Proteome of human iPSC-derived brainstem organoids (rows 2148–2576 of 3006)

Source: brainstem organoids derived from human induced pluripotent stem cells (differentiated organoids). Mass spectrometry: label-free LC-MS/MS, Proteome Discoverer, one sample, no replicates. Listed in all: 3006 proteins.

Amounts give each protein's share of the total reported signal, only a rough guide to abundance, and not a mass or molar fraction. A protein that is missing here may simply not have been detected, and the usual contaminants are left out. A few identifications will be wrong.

- Protein arginine N-methyltransferase 6 (PRMT6) — 11 ppm
- WD repeat and FYVE domain-containing protein 1 (WDFY1) — 11 ppm
- ADP-ribosylation factor-like protein 8B (ARL8B) — 11 ppm
- Nuclear RNA export factor 1 (NXF1) — 11 ppm
- Rho-associated protein kinase 1 (ROCK1) — 11 ppm
- Melanoma-associated antigen D1 (MAGED1) — 11 ppm
- Signal transducer and activator of transcription 1-alpha/beta (STAT1) — 11 ppm
- Rab3 GTPase-activating protein catalytic subunit (RAB3GAP1) — 11 ppm
- Signal peptidase complex subunit 2 (SPCS2) — 11 ppm
- Actin-related protein 10 (ACTR10) — 11 ppm
- Slit homolog 2 protein (SLIT2) — 11 ppm
- PDZ domain-containing protein GIPC1 (GIPC1) — 11 ppm
- Lanosterol 14-alpha demethylase (CYP51A1) — 11 ppm
- Neurolysin, mitochondrial (NLN) — 10 ppm
- Target of Myb1 membrane trafficking protein (TOM1) — 10 ppm
- Beta-soluble NSF attachment protein (NAPB) — 10 ppm
- CLIP-associating protein 1 (CLASP1) — 10 ppm
- Protein PAXX (PAXX) — 10 ppm
- AP-3 complex subunit delta-1 (AP3D1) — 10 ppm
- Contactin-2 (CNTN2) — 10 ppm
- Ras-related protein Rap-2b (RAP2B) — 10 ppm
- Oxygen-dependent coproporphyrinogen-III oxidase, mitochondrial (CPOX) — 10 ppm
- Epoxide hydrolase 1 (EPHX1) — 10 ppm
- Collagen alpha-6(IV) chain (COL4A6) — 10 ppm
- Formin-binding protein 1-like (FNBP1L) — 10 ppm
- RNA helicase aquarius (AQR) — 10 ppm
- NADH dehydrogenase [ubiquinone] 1 alpha subcomplex assembly factor 2 (NDUFAF2) — 10 ppm
- U3 small nucleolar ribonucleoprotein protein IMP3 (IMP3) — 10 ppm
- Protein DDI1 homolog 2 (DDI2) — 10 ppm
- Arginine/serine-rich coiled-coil protein 2 (RSRC2) — 10 ppm
- Lipoma-preferred partner (LPP) — 10 ppm
- DnaJ homolog subfamily C member 9 (DNAJC9) — 10 ppm
- Prosaposin (PSAP) — 10 ppm
- Trafficking protein particle complex subunit 3 (TRAPPC3) — 10 ppm
- Ribosome quality control complex subunit NEMF (NEMF) — 10 ppm
- Golgi resident protein GCP60 (ACBD3) — 10 ppm
- DNA repair protein RAD50 (RAD50) — 10 ppm
- THO complex subunit 6 (THOC6) — 10 ppm
- Leucine zipper protein 1 (LUZP1) — 10 ppm
- DCC-interacting protein 13-alpha (APPL1) — 10 ppm
- Remodeling and spacing factor 1 (RSF1) — 10 ppm
- Calpastatin (CAST) — 10 ppm
- Adipocyte enhancer-binding protein 1 (AEBP1) — 9.9 ppm
- Signal transducing adapter molecule 1 (STAM) — 9.9 ppm
- N-alpha-acetyltransferase 50 (NAA50) — 9.9 ppm
- KH domain-containing, RNA-binding, signal transduction-associated protein 3 (KHDRBS3) — 9.9 ppm
- MOB-like protein phocein (MOB4) — 9.9 ppm
- MMS19 nucleotide excision repair protein homolog (MMS19) — 9.9 ppm
- Poly(A) polymerase alpha (PAPOLA) — 9.8 ppm
- Small ribosomal subunit protein mS27 (MRPS27) — 9.8 ppm
- Nucleoporin NDC1 (NDC1) — 9.8 ppm
- Serine/threonine-protein kinase 4 (STK4) — 9.8 ppm
- Protein LSM14 homolog B (LSM14B) — 9.8 ppm
- Cullin-associated NEDD8-dissociated protein 2 (CAND2) — 9.7 ppm
- DnaJ homolog subfamily C member 11 (DNAJC11) — 9.7 ppm
- Large ribosomal subunit protein bL19m (MRPL19) — 9.7 ppm
- COUP transcription factor 1 (NR2F1) — 9.7 ppm
- RNA 3'-terminal phosphate cyclase (RTCA) — 9.7 ppm
- Nucleus accumbens-associated protein 1 (NACC1) — 9.7 ppm
- Guanine nucleotide-binding protein subunit alpha-13 (GNA13) — 9.6 ppm
- Translocation protein SEC62 (SEC62) — 9.6 ppm
- Exosome complex exonuclease RRP44 (DIS3) — 9.6 ppm
- NADH dehydrogenase [ubiquinone] 1 alpha subcomplex subunit 10, mitochondrial (NDUFA10) — 9.6 ppm
- Pre-B-cell leukemia transcription factor 1 (PBX1) — 9.6 ppm
- Chromosome alignment-maintaining phosphoprotein 1 (CHAMP1) — 9.6 ppm
- Branched-chain alpha-ketoacid dehydrogenase kinase (BCKDK) — 9.6 ppm
- Collagen alpha-2(IV) chain (COL4A2) — 9.6 ppm
- Ras-related protein Rab-8B (RAB8B) — 9.5 ppm
- Bifunctional methylenetetrahydrofolate dehydrogenase/cyclohydrolase, mitochondrial (MTHFD2) — 9.5 ppm
- Integrin alpha-5 (ITGA5) — 9.5 ppm
- 17S U2 SnRNP complex component HTATSF1 (HTATSF1) — 9.5 ppm
- Prostaglandin E synthase 2 (PTGES2) — 9.5 ppm
- Retinol dehydrogenase 11 (RDH11) — 9.5 ppm
- Glia-derived nexin (SERPINE2) — 9.5 ppm
- 2',5'-phosphodiesterase 12 (PDE12) — 9.5 ppm
- High mobility group nucleosome-binding domain-containing protein 5 (HMGN5) — 9.4 ppm
- Ragulator complex protein LAMTOR3 (LAMTOR3) — 9.4 ppm
- RRP15-like protein (RRP15) — 9.4 ppm
- Mitochondrial inner membrane protein OXA1L (OXA1L) — 9.3 ppm
- ATP-dependent RNA helicase DDX24 (DDX24) — 9.3 ppm
- Thiosulfate sulfurtransferase (TST) — 9.3 ppm
- Cleavage and polyadenylation specificity factor subunit 2 (CPSF2) — 9.3 ppm
- Splicing factor, arginine/serine-rich 19 (SCAF1) — 9.3 ppm
- Rho GTPase-activating protein 17 (ARHGAP17) — 9.3 ppm
- Nucleolar complex protein 3 homolog (NOC3L) — 9.3 ppm
- Transcription factor p65 (RELA) — 9.3 ppm
- Voltage-dependent calcium channel subunit alpha-2/delta-1 (CACNA2D1) — 9.3 ppm
- YTH domain-containing family protein 3 (YTHDF3) — 9.3 ppm
- Poly(rC)-binding protein 4 (PCBP4) — 9.3 ppm
- Histidine--tRNA ligase, mitochondrial (HARS2) — 9.3 ppm
- V-type proton ATPase subunit S1 (ATP6AP1) — 9.2 ppm
- Proteasomal ATPase-associated factor 1 (PAAF1) — 9.2 ppm
- Zinc finger MYM-type protein 2 (ZMYM2) — 9.2 ppm
- FAS-associated factor 2 (FAF2) — 9.2 ppm
- U3 small nucleolar RNA-associated protein NOL7 (NOL7) — 9.2 ppm
- Nucleolar protein 14 (NOP14) — 9.1 ppm
- DDRGK domain-containing protein 1 (DDRGK1) — 9.1 ppm
- Bifunctional 3'-phosphoadenosine 5'-phosphosulfate synthase 2 (PAPSS2) — 9.1 ppm
- Deoxynucleotidyltransferase terminal-interacting protein 2 (DNTTIP2) — 9.1 ppm
- Proteasomal ubiquitin receptor ADRM1 (ADRM1) — 9.1 ppm
- ADP-ribosylation factor-like protein 2 (ARL2) — 9.1 ppm
- Casein kinase I isoform alpha (CSNK1A1) — 9 ppm
- Cyclin-dependent kinase 9 (CDK9) — 9 ppm
- Ceramide transfer protein (CERT1) — 9 ppm
- Succinate--CoA ligase [GDP-forming] subunit beta, mitochondrial (SUCLG2) — 9 ppm
- Ras-related protein Rab-13 (RAB13) — 9 ppm
- Symplekin (SYMPK) — 9 ppm
- Epiplakin (EPPK1) — 9 ppm
- Protein transport protein Sec24A (SEC24A) — 9 ppm
- RNA polymerase II-associated protein 3 (RPAP3) — 9 ppm
- Protein Hook homolog 3 (HOOK3) — 9 ppm
- Small ribosomal subunit protein uS11m (MRPS11) — 8.9 ppm
- Rho-related GTP-binding protein RhoG (RHOG) — 8.9 ppm
- Serine palmitoyltransferase 1 (SPTLC1) — 8.9 ppm
- ATPase WRNIP1 (WRNIP1) — 8.9 ppm
- Ras-related protein R-Ras2 (RRAS2) — 8.8 ppm
- Glycogen debranching enzyme (AGL) — 8.8 ppm
- Secretory carrier-associated membrane protein 2 (SCAMP2) — 8.8 ppm
- EARP and GARP complex-interacting protein 1 (EIPR1) — 8.8 ppm
- Adaptin ear-binding coat-associated protein 2 (NECAP2) — 8.8 ppm
- Heat shock 70 kDa protein 14 (HSPA14) — 8.8 ppm
- Rab GTPase-binding effector protein 1 (RABEP1) — 8.8 ppm
- Myc-associated zinc finger protein (MAZ) — 8.8 ppm
- Dipeptidyl peptidase 2 (DPP7) — 8.7 ppm
- Integrin alpha-V (ITGAV) — 8.7 ppm
- NADH dehydrogenase [ubiquinone] 1 alpha subcomplex subunit 12 (NDUFA12) — 8.7 ppm
- CTP synthase 2 (CTPS2) — 8.7 ppm
- Armadillo repeat-containing protein 6 (ARMC6) — 8.6 ppm
- Zinc finger protein ubi-d4 (DPF2) — 8.6 ppm
- Sialate O-acetylesterase (SIAE) — 8.6 ppm
- Ribosomal oxygenase 1 (RIOX1) — 8.6 ppm
- RNA-binding protein FXR2 (FXR2) — 8.6 ppm
- LEM domain-containing protein 2 (LEMD2) — 8.5 ppm
- ATP-dependent RNA helicase DDX54 (DDX54) — 8.5 ppm
- Zinc finger MYM-type protein 3 (ZMYM3) — 8.5 ppm
- Ras-related protein Rab-21 (RAB21) — 8.5 ppm
- ADP-ribosylhydrolase ARH3 (ADPRS) — 8.5 ppm
- Serine/threonine-protein kinase MRCK beta (CDC42BPB) — 8.5 ppm
- E3 ubiquitin-protein ligase UBR5 (UBR5) — 8.5 ppm
- Phosphatidylinositol 5-phosphate 4-kinase type-2 alpha (PIP4K2A) — 8.5 ppm
- Mannose-1-phosphate guanylyltransferase catalytic subunit beta (GMPPB) — 8.5 ppm
- Claudin-6 (CLDN6) — 8.5 ppm
- Crooked neck-like protein 1 (CRNKL1) — 8.5 ppm
- DNA polymerase epsilon subunit 3 (POLE3) — 8.5 ppm
- Transcriptional repressor p66-beta (GATAD2B) — 8.4 ppm
- Actin-binding protein WASF2 (WASF2) — 8.4 ppm
- Protein OSCP1 (OSCP1) — 8.4 ppm
- Transmembrane protein 231 (TMEM231) — 8.4 ppm
- RNA polymerase-associated protein CTR9 homolog (CTR9) — 8.3 ppm
- Large ribosomal subunit protein uL2m (MRPL2) — 8.3 ppm
- Mediator of RNA polymerase II transcription subunit 18 (MED18) — 8.3 ppm
- Ataxin-2 (ATXN2) — 8.2 ppm
- Rab-like protein 2A (RABL2A) — 8.2 ppm
- Protein AATF (AATF) — 8.2 ppm
- Importin subunit alpha-3 (KPNA4) — 8.2 ppm
- Syntaxin-4 (STX4) — 8.2 ppm
- Regulation of nuclear pre-mRNA domain-containing protein 1A (RPRD1A) — 8.2 ppm
- Vacuolar protein-sorting-associated protein 25 (VPS25) — 8.2 ppm
- Plasma membrane calcium-transporting ATPase 1 (ATP2B1) — 8.2 ppm
- Serine/threonine-protein kinase WNK1 (WNK1) — 8.2 ppm
- tRNA (guanine(26)-N(2))-dimethyltransferase (TRMT1) — 8.2 ppm
- Ribonuclease T2 (RNASET2) — 8.2 ppm
- Serine/threonine-protein kinase PAK 1 (PAK1) — 8.1 ppm
- Nucleolar GTP-binding protein 2 (GNL2) — 8.1 ppm
- CCAAT/enhancer-binding protein zeta (CEBPZ) — 8.1 ppm
- Armadillo repeat-containing X-linked protein 1 (ARMCX1) — 8.1 ppm
- Ubiquitin-associated domain-containing protein 2 (UBAC2) — 8 ppm
- TSC22 domain family protein 4 (TSC22D4) — 8 ppm
- Geranylgeranyl pyrophosphate synthase (GGPS1) — 8 ppm
- General transcription factor 3C polypeptide 3 (GTF3C3) — 7.9 ppm
- S1 RNA-binding domain-containing protein 1 (SRBD1) — 7.9 ppm
- N-acetyl-D-glucosamine kinase (NAGK) — 7.9 ppm
- Annexin A11 (ANXA11) — 7.9 ppm
- Protein lin-7 homolog A (LIN7A) — 7.9 ppm
- Paxillin (PXN) — 7.8 ppm
- E3 ubiquitin-protein ligase RNF181 (RNF181) — 7.8 ppm
- Carnitine O-palmitoyltransferase 2, mitochondrial (CPT2) — 7.8 ppm
- Ribosomal biogenesis protein LAS1L (LAS1L) — 7.8 ppm
- Nitric oxide synthase-interacting protein (NOSIP) — 7.8 ppm
- Methylmalonyl-CoA mutase, mitochondrial (MMUT) — 7.8 ppm
- Spondin-1 (SPON1) — 7.8 ppm
- Small ribosomal subunit protein uS14m (MRPS14) — 7.8 ppm
- Diphosphoinositol polyphosphate phosphohydrolase 3-alpha (NUDT10) — 7.8 ppm
- Serine/threonine-protein kinase PRP4 homolog (PRP4K) — 7.8 ppm
- Delta(24)-sterol reductase (DHCR24) — 7.8 ppm
- ATP-dependent zinc metalloprotease YME1L1 (YME1L1) — 7.8 ppm
- RNA-binding protein 27 (RBM27) — 7.7 ppm
- Unconventional myosin-XVIIIa (MYO18A) — 7.7 ppm
- Collagen alpha-1(V) chain (COL5A1) — 7.7 ppm
- Costars family protein ABRACL (ABRACL) — 7.7 ppm
- Zinc finger protein 219 (ZNF219) — 7.7 ppm
- Telomeric repeat-binding factor 2-interacting protein 1 (TERF2IP) — 7.6 ppm
- Protein unc-119 homolog B (UNC119B) — 7.6 ppm
- Eukaryotic translation initiation factor 1b (EIF1B) — 7.6 ppm
- Neuropilin-2 (NRP2) — 7.6 ppm
- Septin-8 (SEPTIN8) — 7.6 ppm
- Thioredoxin domain-containing protein 9 (TXNDC9) — 7.5 ppm
- Neurosecretory protein VGF (VGF) — 7.5 ppm
- HCLS1-binding protein 3 (HS1BP3) — 7.5 ppm
- Uncharacterized protein C1orf122 (C1orf122) — 7.5 ppm
- Polycomb protein SUZ12 (SUZ12) — 7.5 ppm
- Cyclin-dependent kinase 11B (CDK11B) — 7.5 ppm
- U3 small nucleolar RNA-associated protein 15 homolog (UTP15) — 7.5 ppm
- Astrocytic phosphoprotein PEA-15 (PEA15) — 7.5 ppm
- Striatin (STRN) — 7.5 ppm
- DDB1- and CUL4-associated factor 13 (DCAF13) — 7.5 ppm
- Chromatin modification-related protein MEAF6 (MEAF6) — 7.5 ppm
- Dolichol-phosphate mannosyltransferase subunit 1 (DPM1) — 7.4 ppm
- Rab-like protein 3 (RABL3) — 7.4 ppm
- Exocyst complex component 8 (EXOC8) — 7.4 ppm
- Interferon regulatory factor 2-binding protein 1 (IRF2BP1) — 7.4 ppm
- Fructosamine-3-kinase (FN3K) — 7.4 ppm
- Endoplasmic reticulum metallopeptidase 1 (ERMP1) — 7.4 ppm
- Large ribosomal subunit protein mL64 (GADD45GIP1) — 7.4 ppm
- Isocitrate dehydrogenase [NAD] subunit beta, mitochondrial (IDH3B) — 7.3 ppm
- Histone H1.1 (H1-1) — 7.3 ppm
- Hsp70-binding protein 1 (HSPBP1) — 7.3 ppm
- Immunoglobulin superfamily member 3 (IGSF3) — 7.3 ppm
- Rootletin (CROCC) — 7.3 ppm
- Probable ATP-dependent RNA helicase DDX52 (DDX52) — 7.3 ppm
- CD2-associated protein (CD2AP) — 7.3 ppm
- Replication factor C subunit 5 (RFC5) — 7.2 ppm
- Striatin-interacting protein 1 (STRIP1) — 7.2 ppm
- von Willebrand factor A domain-containing protein 5A (VWA5A) — 7.2 ppm
- Deoxyhypusine synthase (DHPS) — 7.2 ppm
- Translation initiation factor eIF2B subunit gamma (EIF2B3) — 7.2 ppm
- AT-rich interactive domain-containing protein 2 (ARID2) — 7.2 ppm
- GRIP1-associated protein 1 (GRIPAP1) — 7.1 ppm
- Dr1-associated corepressor (DRAP1) — 7.1 ppm
- PRKC apoptosis WT1 regulator protein (PAWR) — 7.1 ppm
- Phosphatidylinositol 3,4,5-trisphosphate 5-phosphatase 2 (INPPL1) — 7.1 ppm
- Nucleoporin p58/p45 (NUP58) — 7.1 ppm
- Exosome complex component RRP45 (EXOSC9) — 7.1 ppm
- Extracellular superoxide dismutase [Cu-Zn] (SOD3) — 7 ppm
- RNA-binding protein 34 (RBM34) — 7 ppm
- Dynactin subunit 6 (DCTN6) — 7 ppm
- HLA class I histocompatibility antigen, A alpha chain (HLA-A) — 6.9 ppm
- Chaperone Ric-8A (RIC8A) — 6.9 ppm
- Omega-amidase NIT2 (NIT2) — 6.9 ppm
- TOX high mobility group box family member 4 (TOX4) — 6.9 ppm
- Rac GTPase-activating protein 1 (RACGAP1) — 6.9 ppm
- Serine/threonine-protein phosphatase PP1-gamma catalytic subunit (PPP1CC) — 6.9 ppm
- tRNA methyltransferase 10 homolog C (TRMT10C) — 6.9 ppm
- E3 ubiquitin-protein ligase CHIP (STUB1) — 6.9 ppm
- Small ribosomal subunit protein uS5m (MRPS5) — 6.9 ppm
- Cytosolic Fe-S cluster assembly factor NUBP2 (NUBP2) — 6.8 ppm
- Large ribosomal subunit protein uL1m (MRPL1) — 6.8 ppm
- Serine/threonine-protein phosphatase 2A 56 kDa regulatory subunit epsilon isoform (PPP2R5E) — 6.8 ppm
- ELMO domain-containing protein 2 (ELMOD2) — 6.8 ppm
- Putative RNA-binding protein 15B (RBM15B) — 6.8 ppm
- Elongation factor Ts, mitochondrial (TSFM) — 6.8 ppm
- Signal recognition particle subunit SRP68 (SRP68) — 6.8 ppm
- Renin receptor (ATP6AP2) — 6.8 ppm
- Small ribosomal subunit protein mS40 (MRPS18B) — 6.8 ppm
- Zinc finger CCCH domain-containing protein 15 (ZC3H15) — 6.7 ppm
- Nuclear pore complex protein Nup85 (NUP85) — 6.7 ppm
- Electrogenic aspartate/glutamate antiporter SLC25A12, mitochondrial (SLC25A12) — 6.7 ppm
- SUN domain-containing protein 2 (SUN2) — 6.7 ppm
- Ankyrin repeat and MYND domain-containing protein 2 (ANKMY2) — 6.7 ppm
- ER membrane protein complex subunit 10 (EMC10) — 6.7 ppm
- Ribosome production factor 1 (RPF1) — 6.7 ppm
- ATP-binding cassette sub-family F member 2 (ABCF2) — 6.7 ppm
- Glucose 1,6-bisphosphate synthase (PGM2L1) — 6.6 ppm
- Syntaxin-binding protein 2 (STXBP2) — 6.6 ppm
- Leucine-rich repeat-containing protein 57 (LRRC57) — 6.6 ppm
- mRNA decay activator protein ZFP36L1 (ZFP36L1) — 6.6 ppm
- Small ribosomal subunit protein uS9m (MRPS9) — 6.6 ppm
- Bromodomain-containing protein 3 (BRD3) — 6.6 ppm
- Outer mitochondrial transmembrane helix translocase (ATAD1) — 6.6 ppm
- Laminin subunit alpha-4 (LAMA4) — 6.6 ppm
- Bromodomain-containing protein 1 (BRD1) — 6.6 ppm
- SRSF protein kinase 1 (SRPK1) — 6.6 ppm
- Solute carrier family 2, facilitated glucose transporter member 3 (SLC2A3) — 6.5 ppm
- Probable RNA-binding protein 19 (RBM19) — 6.5 ppm
- Zinc finger protein 462 (ZNF462) — 6.5 ppm
- CCA tRNA nucleotidyltransferase 1, mitochondrial (TRNT1) — 6.5 ppm
- Cytosolic iron-sulfur assembly component 2B (CIAO2B) — 6.5 ppm
- Phosphatidate cytidylyltransferase, mitochondrial (TAMM41) — 6.4 ppm
- Ribose-5-phosphate isomerase (RPIA) — 6.4 ppm
- Translation machinery-associated protein 16 (TMA16) — 6.4 ppm
- Protein transport protein Sec23B (SEC23B) — 6.4 ppm
- pre-mRNA 3' end processing protein WDR33 (WDR33) — 6.4 ppm
- Small ribosomal subunit protein uS2m (MRPS2) — 6.4 ppm
- Exocyst complex component 7 (EXOC7) — 6.4 ppm
- Myoferlin (MYOF) — 6.4 ppm
- Cytochrome P450 2S1 (CYP2S1) — 6.4 ppm
- Unconventional myosin-Ic (MYO1C) — 6.4 ppm
- Guanine nucleotide-binding protein G(i) subunit alpha-1 (GNAI1) — 6.4 ppm
- Small integral membrane protein 20 (SMIM20) — 6.4 ppm
- Large ribosomal subunit protein mL53 (MRPL53) — 6.4 ppm
- Transmembrane protein 245 (TMEM245) — 6.4 ppm
- Protein PML (PML) — 6.4 ppm
- THO complex subunit 3 (THOC3) — 6.3 ppm
- Stomatin (STOM) — 6.3 ppm
- PDZ and LIM domain protein 3 (PDLIM3) — 6.3 ppm
- General transcription factor 3C polypeptide 2 (GTF3C2) — 6.3 ppm
- Small ribosomal subunit protein mS39 (PTCD3) — 6.3 ppm
- Large ribosomal subunit protein mL46 (MRPL46) — 6.3 ppm
- Receptor-type tyrosine-protein phosphatase F (PTPRF) — 6.2 ppm
- Large ribosomal subunit protein mL49 (MRPL49) — 6.2 ppm
- Protein deacetylase HDAC6 (HDAC6) — 6.2 ppm
- FLYWCH family member 2 (FLYWCH2) — 6.2 ppm
- Vacuolar protein sorting-associated protein 45 (VPS45) — 6.2 ppm
- Peptidyl-tRNA hydrolase 2, mitochondrial (PTRH2) — 6.2 ppm
- Retinol dehydrogenase 13 (RDH13) — 6.2 ppm
- Large ribosomal subunit protein uL14m (MRPL14) — 6.2 ppm
- Kinesin-like protein KIF11 (KIF11) — 6.2 ppm
- Mitochondrial genome maintenance exonuclease 1 (MGME1) — 6.1 ppm
- Plexin-A1 (PLXNA1) — 6.1 ppm
- Serine/threonine-protein kinase 25 (STK25) — 6.1 ppm
- Cathepsin Z (CTSZ) — 6.1 ppm
- Extended synaptotagmin-2 (ESYT2) — 6.1 ppm
- Protein CMSS1 (CMSS1) — 6.1 ppm
- Synaptojanin-2-binding protein (SYNJ2BP) — 6.1 ppm
- Vacuolar protein-sorting-associated protein 36 (VPS36) — 6.1 ppm
- Protein Wiz (WIZ) — 6.1 ppm
- Fibroblast growth factor 2 (FGF2) — 6 ppm
- Amphiphysin (AMPH) — 6 ppm
- THO complex subunit 1 (THOC1) — 6 ppm
- Zinc finger protein ZIC 2 (ZIC2) — 6 ppm
- GTPase KRas (KRAS) — 6 ppm
- Nucleoporin Nup37 (NUP37) — 6 ppm
- GDP-mannose 4,6 dehydratase (GMDS) — 6 ppm
- Microtubule-associated protein 6 (MAP6) — 6 ppm
- Sodium bicarbonate cotransporter 3 (SLC4A7) — 6 ppm
- Small ribosomal subunit protein mS33 (MRPS33) — 6 ppm
- Translocon-associated protein subunit gamma (SSR3) — 6 ppm
- MAGUK p55 subfamily member 2 (MPP2) — 6 ppm
- General transcription factor IIF subunit 2 (GTF2F2) — 5.9 ppm
- Transcriptional enhancer factor TEF-1 (TEAD1) — 5.9 ppm
- Kinetochore protein Spc24 (SPC24) — 5.9 ppm
- ATP-dependent RNA helicase DHX8 (DHX8) — 5.9 ppm
- Insulin-like growth factor-binding protein-like 1 (IGFBPL1) — 5.9 ppm
- Rab-like protein 6 (RABL6) — 5.9 ppm
- Thioredoxin domain-containing protein 15 (TXNDC15) — 5.9 ppm
- Laminin subunit alpha-5 (LAMA5) — 5.9 ppm
- Citron Rho-interacting kinase (CIT) — 5.9 ppm
- Active regulator of SIRT1 (RPS19BP1) — 5.9 ppm
- Histone deacetylase complex subunit SAP130 (SAP130) — 5.9 ppm
- TBC1 domain family member 13 (TBC1D13) — 5.8 ppm
- Uridine-cytidine kinase 2 (UCK2) — 5.8 ppm
- Kinesin-like protein KIF22 (KIF22) — 5.8 ppm
- Nuclear pore complex protein Nup88 (NUP88) — 5.8 ppm
- Large ribosomal subunit protein uL24m (MRPL24) — 5.8 ppm
- von Willebrand factor A domain-containing protein 8 (VWA8) — 5.8 ppm
- ATP-binding cassette sub-family D member 3 (ABCD3) — 5.8 ppm
- Synaptosomal-associated protein 23 (SNAP23) — 5.8 ppm
- Small ribosomal subunit protein uS17m (MRPS17) — 5.7 ppm
- Protein IWS1 homolog (IWS1) — 5.7 ppm
- Ubiquitin-protein ligase E3A (UBE3A) — 5.7 ppm
- Activating transcription factor 7-interacting protein 1 (ATF7IP) — 5.7 ppm
- Heparan sulfate 2-O-sulfotransferase 1 (HS2ST1) — 5.7 ppm
- WASH complex subunit 2A (WASHC2A) — 5.7 ppm
- Myosin light chain 6B (MYL6B) — 5.7 ppm
- TBC1 domain family member 15 (TBC1D15) — 5.7 ppm
- Condensin complex subunit 2 (NCAPH) — 5.6 ppm
- PALM2-AKAP2 fusion protein (PALM2AKAP2) — 5.6 ppm
- TBC1 domain family member 5 (TBC1D5) — 5.6 ppm
- Dynamin-1 (DNM1) — 5.6 ppm
- Latent-transforming growth factor beta-binding protein 1 (LTBP1) — 5.6 ppm
- Hexokinase-2 (HK2) — 5.6 ppm
- Cullin-1 (CUL1) — 5.6 ppm
- RNA-binding protein NOB1 (NOB1) — 5.5 ppm
- Grancalcin (GCA) — 5.5 ppm
- Mitochondria-eating protein (SPATA18) — 5.5 ppm
- Rho guanine nucleotide exchange factor 2 (ARHGEF2) — 5.5 ppm
- Tubulin-specific chaperone E (TBCE) — 5.5 ppm
- Coronin-1A (CORO1A) — 5.5 ppm
- Ribulose-phosphate 3-epimerase (RPE) — 5.5 ppm
- Methyl-CpG-binding protein 2 (MECP2) — 5.5 ppm
- Pre-mRNA-splicing factor ATP-dependent RNA helicase DHX16 (DHX16) — 5.5 ppm
- Death-inducer obliterator 1 (DIDO1) — 5.4 ppm
- 1-acyl-sn-glycerol-3-phosphate acyltransferase alpha (AGPAT1) — 5.4 ppm
- Golgi reassembly-stacking protein 2 (GORASP2) — 5.4 ppm
- Large ribosomal subunit protein mL37 (MRPL37) — 5.4 ppm
- GPI-anchor transamidase component PIGS (PIGS) — 5.4 ppm
- Nucleolar protein 16 (NOP16) — 5.4 ppm
- DNA mismatch repair protein Mlh1 (MLH1) — 5.4 ppm
- Regulator of G-protein signaling 10 (RGS10) — 5.4 ppm
- Large subunit GTPase 1 homolog (LSG1) — 5.4 ppm
- Protein phosphatase 1 regulatory subunit 12A (PPP1R12A) — 5.4 ppm
- RNA-binding protein 12B (RBM12B) — 5.4 ppm
- Zinc finger protein 687 (ZNF687) — 5.4 ppm
- Transcriptional regulator QRICH1 (QRICH1) — 5.4 ppm
- AT-rich interactive domain-containing protein 3A (ARID3A) — 5.4 ppm
- Protein sidekick-2 (SDK2) — 5.3 ppm
- Protein sel-1 homolog 1 (SEL1L) — 5.3 ppm
- Protein unc-45 homolog A (UNC45A) — 5.3 ppm
- CUGBP Elav-like family member 2 (CELF2) — 5.3 ppm
- Complex I assembly factor ACAD9, mitochondrial (ACAD9) — 5.3 ppm
- Phosducin-like protein (PDCL) — 5.3 ppm
- Serine protease HTRA2, mitochondrial (HTRA2) — 5.3 ppm
- Eukaryotic translation initiation factor 4 gamma 3 (EIF4G3) — 5.3 ppm
- Thioredoxin-related transmembrane protein 2 (TMX2) — 5.3 ppm
- EKC/KEOPS complex subunit TP53RK (TP53RK) — 5.2 ppm
- Polyhomeotic-like protein 1 (PHC1) — 5.2 ppm
- Translation machinery-associated protein 7 (TMA7) — 5.2 ppm
- Partitioning defective 3 homolog (PARD3) — 5.2 ppm
- Large ribosomal subunit protein uL3m (MRPL3) — 5.2 ppm
- Vacuolar protein sorting-associated protein 4A (VPS4A) — 5.2 ppm
- Ubiquitin/ISG15-conjugating enzyme E2 L6 (UBE2L6) — 5.2 ppm
- Large ribosomal subunit protein mL66 (MRPS18A) — 5.2 ppm
- Ribose-phosphate pyrophosphokinase 2 (PRPS2) — 5.2 ppm
- Phosphatidylserine lipase ABHD16A (ABHD16A) — 5.2 ppm
- General transcription factor 3C polypeptide 5 (GTF3C5) — 5.1 ppm
- Pre-mRNA-splicing factor SYF1 (XAB2) — 5.1 ppm
- Alpha- and gamma-adaptin-binding protein p34 (AAGAB) — 5.1 ppm
- C-type mannose receptor 2 (MRC2) — 5.1 ppm
- Mothers against decapentaplegic homolog 1 (SMAD1) — 5.1 ppm
- BRCA2 and CDKN1A-interacting protein (BCCIP) — 5.1 ppm
- Transcriptional repressor CTCF (CTCF) — 5.1 ppm
- Desmoglein-2 (DSG2) — 5 ppm
- ER membrane protein complex subunit 5 (MMGT1) — 5 ppm
- Negative elongation factor A (NELFA) — 5 ppm
- Xaa-Pro aminopeptidase 3 (XPNPEP3) — 5 ppm
- Nuclear pore complex protein Nup153 (NUP153) — 5 ppm
- Glutamyl-tRNA(Gln) amidotransferase subunit C, mitochondrial (GATC) — 4.9 ppm
- Kinesin-like protein KIF2C (KIF2C) — 4.9 ppm
- Exocyst complex component 2 (EXOC2) — 4.9 ppm
- G2/mitotic-specific cyclin-B1 (CCNB1) — 4.9 ppm
- rRNA-processing protein FCF1 homolog (FCF1) — 4.9 ppm
- Chromatin accessibility complex protein 1 (CHRAC1) — 4.9 ppm
- Histone PARylation factor 1 (HPF1) — 4.9 ppm
- Protein YIF1B (YIF1B) — 4.9 ppm
- Exosome complex component RRP46 (EXOSC5) — 4.9 ppm
- Gem-associated protein 5 (GEMIN5) — 4.9 ppm
- Vacuolar ATPase assembly protein VMA22 (VMA22) — 4.8 ppm
- Exosome complex component RRP43 (EXOSC8) — 4.8 ppm
- RNA 3'-terminal phosphate cyclase-like protein (RCL1) — 4.8 ppm